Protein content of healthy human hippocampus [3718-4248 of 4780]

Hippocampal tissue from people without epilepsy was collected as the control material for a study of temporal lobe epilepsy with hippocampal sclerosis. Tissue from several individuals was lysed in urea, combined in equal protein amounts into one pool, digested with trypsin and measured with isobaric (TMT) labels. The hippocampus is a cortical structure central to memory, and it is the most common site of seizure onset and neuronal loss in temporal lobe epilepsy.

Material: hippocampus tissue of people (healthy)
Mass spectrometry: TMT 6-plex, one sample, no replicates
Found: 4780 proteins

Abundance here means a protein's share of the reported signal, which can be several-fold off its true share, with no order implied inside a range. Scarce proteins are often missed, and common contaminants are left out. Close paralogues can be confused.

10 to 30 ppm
gene_name	description
A1BG	Alpha-1B-glycoprotein
ABCB7	Iron-sulfur clusters transporter ABCB7, mitochondrial
ABCB8	Mitochondrial potassium channel ATP-binding subunit
ACBD3	Golgi resident protein GCP60
ACSF3	Malonate--CoA ligase ACSF3, mitochondrial
ADAM11	Disintegrin and metalloproteinase domain-containing protein 11
AFG1L	AFG1-like ATPase
AGO2	Protein argonaute-2
AJAP1	Adherens junction-associated protein 1
AKT1	RAC-alpha serine/threonine-protein kinase
ALS2	Alsin
AMDHD2	N-acetylglucosamine-6-phosphate deacetylase
ANAPC7	Anaphase-promoting complex subunit 7
AOC3	Amine oxidase [copper-containing] 3
APLP2	Amyloid beta precursor like protein 2
APOC3	Apolipoprotein C-III
ARHGEF25	Rho guanine nucleotide exchange factor 25
ATG12	Ubiquitin-like protein ATG12
ATL2	Atlastin-2
BAALC	Brain and acute leukemia cytoplasmic protein
BANF1	Barrier-to-autointegration factor
BCAS2	Pre-mRNA-splicing factor SPF27
BCL2L2	Bcl-2-like protein 2
BMPR2	Bone morphogenetic protein receptor type-2
BORCS6	BLOC-1-related complex subunit 6
BRAP	BRCA1-associated protein
BTBD17	BTB/POZ domain-containing protein 17
BTN2A1	Butyrophilin subfamily 2 member A1
BTN3A3	Butyrophilin subfamily 3 member A3
CA3	Carbonic anhydrase 3
CABP1	Calcium-binding protein 1
CACHD1	VWFA and cache domain-containing protein 1
CACNB3	Voltage-dependent L-type calcium channel subunit beta-3
CBARP	Voltage-dependent calcium channel beta subunit-associated regulatory protein
CCDC43	Coiled-coil domain-containing protein 43
CCDC9	Coiled-coil domain-containing protein 9
CD109	CD109 antigen
CD2AP	CD2-associated protein
CDC27	Cell division cycle protein 27 homolog
CDC5L	Cell division cycle 5-like protein
CDH8	Cadherin-8
CDK16	Cyclin-dependent kinase 16
CENPV	Centromere protein V
CHN2	Beta-chimaerin
CIAO3	Cytosolic iron-sulfur assembly component 3
CLCN7	H(+)/Cl(-) exchange transporter 7
CLDND1	Claudin domain-containing protein 1
CLMN	Calmin
CMTM4	CKLF-like MARVEL transmembrane domain-containing protein 4
CNTFR	Ciliary neurotrophic factor receptor subunit alpha
COG5	Conserved oligomeric Golgi complex subunit 5
COMMD6	COMM domain-containing protein 6
COMTD1	Catechol O-methyltransferase domain-containing protein 1
COQ3	Ubiquinone biosynthesis O-methyltransferase, mitochondrial
COQ6	Ubiquinone biosynthesis monooxygenase COQ6, mitochondrial
CORO6	Coronin-6
COX20	Cytochrome c oxidase assembly protein COX20, mitochondrial
CPS1	Carbamoyl-phosphate synthase [ammonia], mitochondrial
CPVL	Probable serine carboxypeptidase CPVL
CREB1	Cyclic AMP-responsive element-binding protein 1
CRELD2	Protein disulfide isomerase CRELD2
CRPPA	D-ribitol-5-phosphate cytidylyltransferase
CTIF	CBP80/20-dependent translation initiation factor
CYB5A	Cytochrome b5
CYTH2	Cytohesin-2
DAPK1	Death-associated protein kinase 1
DENND4B	DENN domain-containing protein 4B
DNAAF10	Dynein axonemal assembly factor 10
DNLZ	DNL-type zinc finger protein
DOCK7	Dedicator of cytokinesis protein 7
DOHH	Deoxyhypusine hydroxylase
DR1	Protein Dr1
ECSIT	Evolutionarily conserved signaling intermediate in Toll pathway, mitochondrial
EDIL3	EGF-like repeat and discoidin I-like domain-containing protein 3
EFNB2	Ephrin-B2
EIF2B4	Translation initiation factor eIF2B subunit delta
EIF2B5	Translation initiation factor eIF2B subunit epsilon
ELP5	Elongator complex protein 5
EMC10	ER membrane protein complex subunit 10
ENTPD1	Ectonucleoside triphosphate diphosphohydrolase 1
EPB41	Protein 4.1
EPB42	Protein 4.2
EPHA5	Ephrin type-A receptor 5
EXOSC6	Exosome complex component MTR3
FAM171A2	Protein FAM171A2
FASTKD5	FAST kinase domain-containing protein 5, mitochondrial
FBLN1	Fibulin-1
FBXL15	F-box/LRR-repeat protein 15
FGFR1OP2	FGFR1 oncogene partner 2
FHL2	Four and a half LIM domains protein 2
FOXK1	Forkhead box protein K1
FOXRED1	FAD-dependent oxidoreductase domain-containing protein 1
GABRA2	Gamma-aminobutyric acid receptor subunit alpha-2
GALC	Galactocerebrosidase
GAN	Gigaxonin
GFPT1	Glutamine--fructose-6-phosphate aminotransferase [isomerizing] 1
GGT5	Glutathione hydrolase 5 proenzyme
GLS2	Glutaminase liver isoform, mitochondrial
GLUD2	Glutamate dehydrogenase 2, mitochondrial
GNB1L	Guanine nucleotide-binding protein subunit beta-like protein 1
GOLGA2	Golgin subfamily A member 2
GOLGA7	Golgin subfamily A member 7
GOLGB1	Golgin subfamily B member 1
GOLPH3	Golgi phosphoprotein 3
GOLPH3L	Golgi phosphoprotein 3-like
GPT2	Alanine aminotransferase 2
GRID1	Glutamate receptor ionotropic, delta-1
GRIK2	Glutamate receptor ionotropic, kainate 2
GRIP1	Glutamate receptor-interacting protein 1
GRK3	G protein-coupled receptor kinase 3
GRN	Progranulin
GSTM4	Glutathione S-transferase Mu 4
H2AC11	Histone H2A type 1
H2AX	Histone H2AX
HACE1	E3 ubiquitin-protein ligase HACE1
HCN2	Potassium/sodium hyperpolarization-activated cyclic nucleotide-gated channel 2
HDAC5	Histone deacetylase 5
HDAC6	Protein deacetylase HDAC6
HEATR5B	HEAT repeat-containing protein 5B
HECTD3	E3 ubiquitin-protein ligase HECTD3
HECW1	E3 ubiquitin-protein ligase HECW1
HERC1	Probable E3 ubiquitin-protein ligase HERC1
HEXA	Beta-hexosaminidase subunit alpha
HLA-A	HLA class I histocompatibility antigen, A alpha chain
HSDL1	Inactive hydroxysteroid dehydrogenase-like protein 1
HTRA1	Serine protease HTRA1
IFIT1	Antiviral innate immune response effector IFIT1
IGHV3-30-5	Immunoglobulin heavy variable 3-30-5
IGHV3-7	Immunoglobulin heavy variable 3-7
INPP4B	Inositol polyphosphate 4-phosphatase type II
INPP5A	Inositol polyphosphate-5-phosphatase A
INPP5J	Phosphatidylinositol 4,5-bisphosphate 5-phosphatase A
IRAG1	Inositol 1,4,5-triphosphate receptor associated 1
ISG15	Ubiquitin-like protein ISG15
ITGA2	Integrin alpha-2
ITM2C	Integral membrane protein 2C
KCNA2	Potassium voltage-gated channel subfamily A member 2
KCNA4	Potassium voltage-gated channel subfamily A member 4
KCNJ10	ATP-sensitive inward rectifier potassium channel 10
KCTD10	BTB/POZ domain-containing adapter for CUL3-mediated RhoA degradation protein 3
KCTD4	BTB/POZ domain-containing protein KCTD4
KLHL22	Kelch-like protein 22
LARP4B	La-related protein 4B
LIMK1	LIM domain kinase 1
LMAN1	Protein ERGIC-53
LNPEP	Leucyl-cystinyl aminopeptidase
LONRF2	LON peptidase N-terminal domain and RING finger protein 2
LPCAT1	Lysophosphatidylcholine acyltransferase 1
LYN	Tyrosine-protein kinase Lyn
LYSMD2	LysM and putative peptidoglycan-binding domain-containing protein 2
MBNL2	Muscleblind-like protein 2
MEGF9	Multiple epidermal growth factor-like domains protein 9
MICU3	Calcium uptake protein 3, mitochondrial
MIF4GD	MIF4G domain-containing protein
MINDY1	Ubiquitin carboxyl-terminal hydrolase MINDY-1
MIOS	GATOR2 complex protein MIOS
MLLT11	Protein AF1q
MLST8	Target of rapamycin complex subunit LST8
MNDA	Myeloid cell nuclear differentiation antigen
MRPL22	Large ribosomal subunit protein uL22m
MRPL37	Large ribosomal subunit protein mL37
MRPL4	Large ribosomal subunit protein uL4m
MRPL49	Large ribosomal subunit protein mL49
MRPS18B	Small ribosomal subunit protein mS40
MRPS22	Small ribosomal subunit protein mS22
MRPS6	Small ribosomal subunit protein bS6m
MT-ND5	NADH-ubiquinone oxidoreductase chain 5
MTA1	Metastasis-associated protein MTA1
MTARC1	Mitochondrial amidoxime-reducing component 1
N4BP1	NEDD4-binding protein 1
NAA30	N-alpha-acetyltransferase 30
NAA80	N-alpha-acetyltransferase 80
NAGA	Alpha-N-acetylgalactosaminidase
NCOA5	Nuclear receptor coactivator 5
NEK9	Serine/threonine-protein kinase Nek9
NGEF	Ephexin-1
NKIRAS1	NF-kappa-B inhibitor-interacting Ras-like protein 1
NUDCD1	NudC domain-containing protein 1
NUDT16L1	Tudor-interacting repair regulator protein
NUP153	Nuclear pore complex protein Nup153
NUP214	Nuclear pore complex protein Nup214
NUP62	Nuclear pore glycoprotein p62
NUP88	Nuclear pore complex protein Nup88
NYAP2	Neuronal tyrosine-phosphorylated phosphoinositide-3-kinase adapter 2
OGFR	Opioid growth factor receptor
OLFM3	Noelin-3
OSCP1	Protein OSCP1
OTUD7A	OTU domain-containing protein 7A
OXSM	3-oxoacyl-[acyl-carrier-protein] synthase, mitochondrial
PABPC1L2A	Polyadenylate-binding protein 1-like 2
PAM16	Mitochondrial import inner membrane translocase subunit TIM16
PCBD2	Pterin-4-alpha-carbinolamine dehydratase 2
PCDHGC3	Protocadherin gamma-C3
PDCD4	Programmed cell death protein 4
PDE1C	Dual specificity calcium/calmodulin-dependent 3',5'-cyclic nucleotide phosphodiesterase 1C
PDLIM3	PDZ and LIM domain protein 3
PDLIM7	PDZ and LIM domain protein 7
PDZD4	PDZ domain-containing protein 4
PELP1	Proline-, glutamic acid- and leucine-rich protein 1
PEX11B	Peroxisomal membrane protein 11B
PEX14	Peroxisomal membrane protein PEX14
PGM5	Phosphoglucomutase-like protein 5
PIGS	GPI-anchor transamidase component PIGS
PIK3CB	Phosphatidylinositol 4,5-bisphosphate 3-kinase catalytic subunit beta isoform
PIK3R2	Phosphatidylinositol 3-kinase regulatory subunit beta
PITPNM3	Membrane-associated phosphatidylinositol transfer protein 3
PLCH2	1-phosphatidylinositol 4,5-bisphosphate phosphodiesterase eta-2
PLCXD3	PI-PLC X domain-containing protein 3
PLEKHO2	Pleckstrin homology domain-containing family O member 2
PLXND1	Plexin-D1
PNCK	Calcium/calmodulin-dependent protein kinase type 1B
PNMA1	Paraneoplastic antigen Ma1
PPIP5K1	Inositol hexakisphosphate and diphosphoinositol-pentakisphosphate kinase 1
PPP1R14C	Protein phosphatase 1 regulatory subunit 14C
PPP2R2C	Serine/threonine-protein phosphatase 2A 55 kDa regulatory subunit B gamma isoform
PPP4R4	Serine/threonine-protein phosphatase 4 regulatory subunit 4
PRKAA2	5'-AMP-activated protein kinase catalytic subunit alpha-2
PRKAG2	5'-AMP-activated protein kinase subunit gamma-2
PRKG1	cGMP-dependent protein kinase 1
PRMT3	Protein arginine N-methyltransferase 3
PSMB8	Proteasome subunit beta type-8
PTCD3	Small ribosomal subunit protein mS39
PTEN	Phosphatidylinositol 3,4,5-trisphosphate 3-phosphatase and dual-specificity protein phosphatase PTEN
PTP4A2	Protein tyrosine phosphatase type IVA 2
PTRH2	Peptidyl-tRNA hydrolase 2, mitochondrial
PUM1	Pumilio homolog 1
PXK	PX domain-containing protein kinase-like protein
RAF1	RAF proto-oncogene serine/threonine-protein kinase
RAP1BL	Ras-related protein Rap-1b-like protein
RCC1	Regulator of chromosome condensation
RGL2	Ral guanine nucleotide dissociation stimulator-like 2
RGS20	Regulator of G-protein signaling 20
RIPK2	Receptor-interacting serine/threonine-protein kinase 2
RPE	Ribulose-phosphate 3-epimerase
RPLP1	Large ribosomal subunit protein P1
RPRD1B	Regulation of nuclear pre-mRNA domain-containing protein 1B
RPS27L	Ribosomal protein eS27-like
SAFB2	Scaffold attachment factor B2
SART3	Spliceosome associated factor 3, U4/U6 recycling protein
SCLY	Selenocysteine lyase
SCN8A	Sodium channel protein type 8 subunit alpha
SCPEP1	Retinoid-inducible serine carboxypeptidase
SEL1L	Protein sel-1 homolog 1
SELENOH	Selenoprotein H
SEPHS2	Selenide, water dikinase 2
SETD3	Actin-histidine N-methyltransferase
SH3PXD2B	SH3 and PX domain-containing protein 2B
SLC15A2	Solute carrier family 15 member 2
SLC16A1	Monocarboxylate transporter 1
SMAD2	Mothers against decapentaplegic homolog 2
SMAP	Small acidic protein
SMOC1	SPARC-related modular calcium-binding protein 1
SNAP23	Synaptosomal-associated protein 23
SNAPIN	SNARE-associated protein Snapin
SNF8	Vacuolar-sorting protein SNF8
SNRPA1	U2 small nuclear ribonucleoprotein A'
SPCS2	Signal peptidase complex subunit 2
SPG7	Mitochondrial inner membrane m-AAA protease component paraplegin
SPIRE1	Protein spire homolog 1
SPRED1	Sprouty-related, EVH1 domain-containing protein 1
STAT6	Signal transducer and activator of transcription 6
STAU1	Double-stranded RNA-binding protein Staufen homolog 1
STK25	Serine/threonine-protein kinase 25
STRADA	STE20-related kinase adapter protein alpha
STX8	Syntaxin-8
SUN2	SUN domain-containing protein 2
SWAP70	Switch-associated protein 70
SYT2	Synaptotagmin-2
TANGO2	Transport and Golgi organization protein 2 homolog
TARS2	Threonine--tRNA ligase, mitochondrial
THUMPD1	THUMP domain-containing protein 1
TIMM8B	Mitochondrial import inner membrane translocase subunit Tim8 B
TLE4	Transducin-like enhancer protein 4
TMED8	Protein TMED8
TMED9	Transmembrane emp24 domain-containing protein 9
TMEM205	Transmembrane protein 205
TNPO3	Transportin-3
TNS2	Tensin-2
TOM1L1	TOM1-like protein 1
TP53I11	Tumor protein p53-inducible protein 11
TPMT	Thiopurine S-methyltransferase
TRA2A	Transformer-2 protein homolog alpha
TRAF2	TNF receptor-associated factor 2
TRHDE	Thyrotropin-releasing hormone-degrading ectoenzyme
TRIAP1	TP53-regulated inhibitor of apoptosis 1
TRMT112	Multifunctional methyltransferase subunit TRM112-like protein
TSC22D4	TSC22 domain family protein 4
TTC38	Tetratricopeptide repeat protein 38
TUBB8	Tubulin beta-8 chain
TUSC2	Tumor suppressor candidate 2
UBE4B	Ubiquitin conjugation factor E4 B
UBXN7	UBX domain-containing protein 7
ULK1	Serine/threonine-protein kinase ULK1
USP31	Ubiquitin carboxyl-terminal hydrolase 31
USP4	Ubiquitin carboxyl-terminal hydrolase 4
VPS37C	Vacuolar protein sorting-associated protein 37C
VPS39	Vam6/Vps39-like protein
VTI1B	Vesicle transport through interaction with t-SNAREs homolog 1B
VWA1	von Willebrand factor A domain-containing protein 1
WDR5	WD repeat-containing protein 5
WDR81	WD repeat-containing protein 81
WDR91	WD repeat-containing protein 91
YME1L1	ATP-dependent zinc metalloprotease YME1L1
ZFYVE19	Abscission/NoCut checkpoint regulator
ZFYVE21	Zinc finger FYVE domain-containing protein 21
ZPR1	Zinc finger protein ZPR1
ZYG11B	Protein zyg-11 homolog B

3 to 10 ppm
gene	description
AAGAB	Alpha- and gamma-adaptin-binding protein p34
ABCA8	ABC-type organic anion transporter ABCA8
ABCB6	ATP-binding cassette sub-family B member 6
ABCF1	ATP-binding cassette sub-family F member 1
ACOX3	Peroxisomal acyl-coenzyme A oxidase 3
ACY3	N-acyl-aromatic-L-amino acid amidohydrolase (carboxylate-forming)
ADGRB3	Adhesion G protein-coupled receptor B3
ADRA2A	Alpha-2A adrenergic receptor
AHSP	Alpha-hemoglobin-stabilizing protein
AKAP8L	A-kinase anchor protein 8-like
AMBP	Protein AMBP
AMT	Aminomethyltransferase, mitochondrial
ANO3	Anoctamin-3
ARMC9	LisH domain-containing protein ARMC9
ARMCX2	Armadillo repeat-containing X-linked protein 2
ASB1	Ankyrin repeat and SOCS box protein 1
ATG13	Autophagy-related protein 13
ATG4C	Cysteine protease ATG4C
ATP8A2	Phospholipid-transporting ATPase IB
B3GLCT	Beta-1,3-glucosyltransferase
BCAR1	Breast cancer anti-estrogen resistance protein 1
BHMT	Betaine--homocysteine S-methyltransferase 1
BICD1	Protein bicaudal D homolog 1
BLOC1S1	Biogenesis of lysosome-related organelles complex 1 subunit 1
BMERB1	bMERB domain-containing protein 1
BORCS5	BLOC-1-related complex subunit 5
BTBD2	BTB/POZ domain-containing protein 2
C1orf50	Uncharacterized protein C1orf50
CA8	Carbonic anhydrase-related protein
CACNA1A	Voltage-dependent P/Q-type calcium channel subunit alpha-1A
CCDC28A	Coiled-coil domain-containing protein 28A
CCM2	Cerebral cavernous malformations 2 protein
CD46	Membrane cofactor protein
CHCHD4	Mitochondrial intermembrane space import and assembly protein 40
CIAO1	Probable cytosolic iron-sulfur protein assembly protein CIAO1
CIAO2B	Cytosolic iron-sulfur assembly component 2B
CISD3	CDGSH iron-sulfur domain-containing protein 3, mitochondrial
CLDN10	Claudin-10
CMIP	C-Maf-inducing protein
CNNM2	Metal transporter CNNM2
COL12A1	Collagen alpha-1(XII) chain
COMMD1	COMM domain-containing protein 1
COMMD4	COMM domain-containing protein 4
COPG2	Coatomer subunit gamma-2
CORO2A	Coronin-2A
COX17	Cytochrome c oxidase copper chaperone
CPEB4	Cytoplasmic polyadenylation element-binding protein 4
CRACD	Capping protein-inhibiting regulator of actin dynamics
CRTAC1	Cartilage acidic protein 1
CSNK1A1	Casein kinase I isoform alpha
CTSL	Procathepsin L
CUEDC2	CUE domain-containing protein 2
DCTD	Deoxycytidylate deaminase
DGKI	Diacylglycerol kinase iota
DHODH	Dihydroorotate dehydrogenase (quinone), mitochondrial
DNAL1	Dynein axonemal light chain 1
DUSP23	Dual specificity protein phosphatase 23
EFEMP1	EGF-containing fibulin-like extracellular matrix protein 1
EFL1	Elongation factor-like GTPase 1
EHD4	EH domain-containing protein 4
ERGIC1	Endoplasmic reticulum-Golgi intermediate compartment protein 1
EXOC6	Exocyst complex component 6
FBLN2	Fibulin-2
FBXO3	F-box only protein 3
FCHO1	F-BAR domain only protein 1
FMNL1	Formin-like protein 1
FMOD	Fibromodulin
GABARAPL1	Gamma-aminobutyric acid receptor-associated protein-like 1
GAREM1	GRB2-associated and regulator of MAPK protein 1
GAS2L1	GAS2-like protein 1
GATAD2B	Transcriptional repressor p66-beta
GATC	Glutamyl-tRNA(Gln) amidotransferase subunit C, mitochondrial
GDPGP1	GDP-D-glucose phosphorylase 1
GFM2	Ribosome-releasing factor 2, mitochondrial
GFOD1	Glucose-fructose oxidoreductase domain-containing protein 1
GPRIN3	G protein-regulated inducer of neurite outgrowth 3
GPT	Alanine aminotransferase 1
HDAC2	Histone deacetylase 2
HDHD5	Haloacid dehalogenase-like hydrolase domain-containing 5
HIF1AN	Hypoxia-inducible factor 1-alpha inhibitor
HLA-DRA	HLA class II histocompatibility antigen, DR alpha chain
HLCS	Biotin--protein ligase
HRG	Histidine-rich glycoprotein
IGKV3-15	Immunoglobulin kappa variable 3-15
IMPACT	Protein IMPACT
ITPR2	Inositol 1,4,5-trisphosphate-gated calcium channel ITPR2
JAKMIP2	Janus kinase and microtubule-interacting protein 2
JAKMIP3	Janus kinase and microtubule-interacting protein 3
JMJD7	Bifunctional peptidase and (3S)-lysyl hydroxylase JMJD7
JPH3	Junctophilin-3
KAZN	Kazrin
KCNB1	Potassium voltage-gated channel subfamily B member 1
KCND3	A-type voltage-gated potassium channel KCND3
KIF13B	Kinesin-like protein KIF13B
KLHL26	Kelch-like protein 26
KSR2	Kinase suppressor of Ras 2
LARP6	La-related protein 6
LEMD2	LEM domain-containing protein 2
LRBA	Lipopolysaccharide-responsive and beige-like anchor protein
LRFN2	Leucine-rich repeat and fibronectin type-III domain-containing protein 2
LRIG1	Leucine-rich repeats and immunoglobulin-like domains protein 1
LRRC75A	Leucine-rich repeat-containing protein 75A
MATN2	Matrilin-2
MFSD6	Major facilitator superfamily domain-containing protein 6
MICU1	Calcium uptake protein 1, mitochondrial
MINDY3	Ubiquitin carboxyl-terminal hydrolase MINDY-3
MON1B	Vacuolar fusion protein MON1 homolog B
MPP7	MAGUK p55 subfamily member 7
MRPL15	Large ribosomal subunit protein uL15m
MRPL16	Large ribosomal subunit protein uL16m
MRPS17	Small ribosomal subunit protein uS17m
MRPS7	Small ribosomal subunit protein uS7m
MRRF	Ribosome-recycling factor, mitochondrial
MTM1	Myotubularin
MYO1B	Unconventional myosin-Ib
MZT2A	Mitotic-spindle organizing protein 2A
NAA35	N-alpha-acetyltransferase 35, NatC auxiliary subunit
NAPRT	Nicotinate phosphoribosyltransferase
NDUFAF5	Arginine-hydroxylase NDUFAF5, mitochondrial
NHEJ1	Non-homologous end-joining factor 1
NMT2	Glycylpeptide N-tetradecanoyltransferase 2
NOP58	Nucleolar protein 58
NT5C1A	Cytosolic 5'-nucleotidase 1A
NUBP1	Cytosolic Fe-S cluster assembly factor NUBP1
NUDT2	Bis(5'-nucleosyl)-tetraphosphatase [asymmetrical]
OSBPL6	Oxysterol-binding protein-related protein 6
PCM1	Pericentriolar material 1 protein
PCNA	Proliferating cell nuclear antigen
PDCL3	Phosducin-like protein 3
PDE4B	3',5'-cyclic-AMP phosphodiesterase 4B
PDLIM4	PDZ and LIM domain protein 4
PENK	Proenkephalin-A
PGGT1B	Geranylgeranyl transferase type-1 subunit beta
PHKA1	Phosphorylase b kinase regulatory subunit alpha, skeletal muscle isoform
PHLDA3	Pleckstrin homology-like domain family A member 3
PHLPP1	PH domain leucine-rich repeat-containing protein phosphatase 1
PHYKPL	5-phosphohydroxy-L-lysine phospho-lyase
PIH1D1	PIH1 domain-containing protein 1
PIKFYVE	1-phosphatidylinositol 3-phosphate 5-kinase
PJA2	E3 ubiquitin-protein ligase Praja-2
PLRG1	Pleiotropic regulator 1
PNMA6F	Paraneoplastic antigen Ma6F
POLR2I	DNA-directed RNA polymerase II subunit RPB9
POTEI	POTE ankyrin domain family member I
PPM1L	Protein phosphatase 1L
PRKCI	Protein kinase C iota type
PRPF40A	Pre-mRNA-processing factor 40 homolog A
PRPS2	Ribose-phosphate pyrophosphokinase 2
PRR18	Proline-rich protein 18
PTAR1	Protein prenyltransferase alpha subunit repeat-containing protein 1
QRSL1	Glutamyl-tRNA(Gln) amidotransferase subunit A, mitochondrial
RAB22A	Ras-related protein Rab-22A
RAB37	Ras-related protein Rab-37
RAB6C	Ras-related protein Rab-6C
RAB9B	Ras-related protein Rab-9B
RASA3	Ras GTPase-activating protein 3
RCC2	Protein RCC2
RELA	Transcription factor p65
RENBP	N-acylglucosamine 2-epimerase
RGMA	Repulsive guidance molecule A
RGS10	Regulator of G-protein signaling 10
RICTOR	Rapamycin-insensitive companion of mTOR
RIPOR1	Rho family-interacting cell polarization regulator 1
RNF181	E3 ubiquitin-protein ligase RNF181
RPS6KC1	Ribosomal protein S6 kinase delta-1
RTN4R	Reticulon-4 receptor
SANBR	SANT and BTB domain regulator of class switch recombination
SASH1	SAM and SH3 domain-containing protein 1
SCAMP2	Secretory carrier-associated membrane protein 2
SEC16A	Protein transport protein Sec16A
SEC63	Translocation protein SEC63 homolog
SELENOM	Selenoprotein M
SERAC1	Protein SERAC1
SFT2D2	Vesicle transport protein SFT2B
SGSM2	Small G protein signaling modulator 2
SHC2	SHC-transforming protein 2
SIPA1L3	Signal-induced proliferation-associated 1-like protein 3
SLC17A6	Vesicular glutamate transporter 2
SLC1A6	Excitatory amino acid transporter 4
SLC27A1	Long-chain fatty acid transport protein 1
SLC30A1	Proton-coupled zinc antiporter SLC30A1
SLC7A11	Cystine/glutamate transporter
SLC9A7	Sodium/hydrogen exchanger 7
SMARCA2	SWI/SNF-related matrix-associated actin-dependent regulator of chromatin subfamily A member 2
SMYD5	Protein-lysine N-trimethyltransferase SMYD5
SNRPD1	Small nuclear ribonucleoprotein Sm D1
SNX7	Sorting nexin-7
SORCS3	VPS10 domain-containing receptor SorCS3
SOS1	Son of sevenless homolog 1
SPATA2	Spermatogenesis-associated protein 2
SPEG	Striated muscle preferentially expressed protein kinase
SPHK2	Sphingosine kinase 2
SPP1	Osteopontin
SQOR	Sulfide:quinone oxidoreductase, mitochondrial
STIM2	Stromal interaction molecule 2
TDRKH	Tudor and KH domain-containing protein
TECPR1	Tectonin beta-propeller repeat-containing protein 1
THEM4	Acyl-coenzyme A thioesterase THEM4
TMCC1	Transmembrane and coiled-coil domains protein 1
TMED2	Transmembrane emp24 domain-containing protein 2
TMED7	Transmembrane emp24 domain-containing protein 7
TOR1AIP2	Torsin-1A-interacting protein 2
TPM2	Tropomyosin beta chain
TUBGCP2	Gamma-tubulin complex component 2
TXLNG	Gamma-taxilin
UBB	Polyubiquitin-B
UBE2L6	Ubiquitin/ISG15-conjugating enzyme E2 L6
UBR1	E3 ubiquitin-protein ligase UBR1
UCKL1	Uridine-cytidine kinase-like 1
UNC5C	Netrin receptor UNC5C
USP32	Ubiquitin carboxyl-terminal hydrolase 32
VAMP3	Vesicle-associated membrane protein 3
VPS25	Vacuolar protein-sorting-associated protein 25
WASHC4	WASH complex subunit 4
WDR18	WD repeat-containing protein 18
XKR4	XK-related protein 4
YTHDF1	YTH domain-containing family protein 1
ZC3H7A	Zinc finger CCCH domain-containing protein 7A
ZC3HAV1	Zinc finger CCCH-type antiviral protein 1
ZDHHC5	Palmitoyltransferase ZDHHC5
ZER1	Protein zer-1 homolog
ZFAND2B	AN1-type zinc finger protein 2B
ZNF207	BUB3-interacting and GLEBS motif-containing protein ZNF207
ZNRD2	Protein ZNRD2